# A0A090X8D5 Putative ribosomal protein l26, Ixodes ricinus

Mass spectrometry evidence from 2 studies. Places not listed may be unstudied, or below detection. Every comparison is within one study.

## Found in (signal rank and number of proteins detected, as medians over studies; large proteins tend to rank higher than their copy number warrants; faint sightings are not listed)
- midgut  rank 240 of 940 (2 studies, 170 to 310)

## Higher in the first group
- 1 day of feeding vs unfed — midgut of adult female Ixodes ricinus ticks — 2.2x (n=3)
- 3 days of feeding vs unfed — midgut of adult female Ixodes ricinus ticks — 2.4x (n=3)
- 6 days after detachment vs unfed — midgut of adult female Ixodes ricinus ticks — 1.7x (n=3)

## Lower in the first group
- fully fed vs unfed — midgut of Ixodes ricinus nymphs — 3.9x (n=3)